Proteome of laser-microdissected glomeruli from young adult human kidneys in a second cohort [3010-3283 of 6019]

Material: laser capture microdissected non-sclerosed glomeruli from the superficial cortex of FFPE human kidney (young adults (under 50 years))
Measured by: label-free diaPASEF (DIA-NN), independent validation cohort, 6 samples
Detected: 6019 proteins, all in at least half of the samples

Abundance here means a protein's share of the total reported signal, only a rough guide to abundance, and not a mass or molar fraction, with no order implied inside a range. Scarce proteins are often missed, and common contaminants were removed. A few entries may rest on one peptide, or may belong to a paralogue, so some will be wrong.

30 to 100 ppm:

ABCB7
ABCD3
ABCF3
ABI3
ACSF3
ACYP2
AGPS
AJUBA
AKAP8
ALG2
AQR
ARFGAP1
ARFGAP3
ARFGEF2
ARHGAP25
ARMCX3
ARRDC1
ASPN
ATG9A
ATP13A1
ATP5MK
ATP8A2
B3GAT3
BAZ1B
BCAR1
BCAR3
BIN1
BOLA1
CACNA1G
CASP7
CCDC85C
CDC42EP5
CDK5
CDKN1B
CFHR2
CHI3L1
CHMP4A
CHMP5
CISD1
CKMT1A
CLDN12
CLPTM1
CLYBL
CNPY4
COL4A6
COMMD8
COPS5
COX7A1
CPN2
CPSF6
CRACD
CTBP2
CTDP1
CTPS1
DBR1
DCAF8
DDX23
DECR2
DERL1
DERPC
DFFA
DHX38
DIAPH1
DNAJA2
DNAJC13
DOCK4
DOCK7
DOCK9
DPM3
DYNC1I1
EEFSEC
EFL1
EIF2AK2
ELP3
EPB41L3
EPM2AIP1
EXOC3L4
FAM91A1
FLAD1
FMNL3
FREM2
FRYL
FXR1
FXR2
GAK
GAR1
GATAD2A
GCHFR
GEMIN5
GGCT
GIGYF2
GIPC1
GLDC
GPRC5B
GSPT1
GTPBP1
GUCY1A1
H2BC18
HBG2
HBS1L
HEATR1
HECTD1
HECTD3
HGH1
HLA-F
HMGCL
HTRA2
IFI35
IFIT3
IGKV3D-15
IGLL1
IKBKB
IQSEC1
IRAG1
ITGAM
ITM2B
ITPA
KDM3B
KIF3A
KLKB1
KMO
LDHD
LGALS2
LHFPL6
LHPP
LLGL1
LPCAT3
LRATD2
LRRC32
LSM6
LYSMD2
LZTS1
MAN2B1
MARCKS
MBLAC2
MCMBP
MFF
MGAT1
MGST3
MKRN2
MRPL37
MRPL39
MRPS11
MRPS28
MSRB3
MTMR10
MTMR9
MTOR
NAA15
NADSYN1
NAE1
NASP
NDUFB5
NECAP1
NEMF
NOP2
NR2F2
NT5E
NUDT2
NUP155
NUP188
OTUD6B
PAK4
PCBD2
PCNT
PDXP
PFDN4
PFKP
PGM2L1
PHYHD1
PIK3C2A
PLBD1
PLCL1
PLEKHA2
PLEKHG3
POFUT1
PPID
PPP2R5D
PPP4R1
PRMT6
PRXL2B
PSMB7
PSMD4
PTPN1
PTPN13
PTPN7
RAB34
RAB35
RABEP1
RABEP2
RAD21
RAD23A
RBM25
RBMS1
RBMXL1
RECK
RELCH
RENBP
REXO2
RGL2
RHEB
RIC8A
RIN2
RNF123
RNF31
RPA2
RPS24
RPS6KA3
RSL1D1
S100A16
SARS2
SART1
SBF1
SCAMP4
SDF4
SEPTIN4
SH3KBP1
SHFL
SKIC8
SLC25A21
SLC30A1
SLC5A12
SLMAP
SMCO3
SPECC1L
SPRYD7
SSR3
STIM1
STX5
STX8
SVIP
SYDE1
TAB1
TBC1D1
TBC1D10A
TBC1D15
TBC1D22A
TBC1D24
TBC1D4
TBL1XR1
TBXAS1
TCEA1
TCIRG1
THUMPD1
TIMM22
TIMM8A
TJAP1
TMLHE
TNFAIP2
TNXB
TRADD
TRAPPC4
TRIM22
TRIM5
TRIP12
TSC2
TSC22D1
TSPAN9
TTC28
TUBGCP2
UAP1L1
UBE2Q1
UBE3A
UBXN7
USP11
USP8
VBP1
WDR44
WDR54
XRN1
ZC3H15
ZDHHC5
ZDHHC6
ZFYVE19